**Cytochrome C1 (petC), Bordetella pertussis**

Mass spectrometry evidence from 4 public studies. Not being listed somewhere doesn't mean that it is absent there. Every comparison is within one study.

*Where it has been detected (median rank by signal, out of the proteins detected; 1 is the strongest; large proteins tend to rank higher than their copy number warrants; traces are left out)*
• cultured cells — #290 of 1500 (4 studies, 180 to 900)

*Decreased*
• iron-depleted vs iron-replete medium, wild type — Bordetella pertussis Tohama I cultured in Steiner-Scholte medium — 4.1× (n=4)
• iron-depleted vs iron-replete medium, hfq mutant — Bordetella pertussis Tohama I cultured in Steiner-Scholte medium — 3.8× (n=4)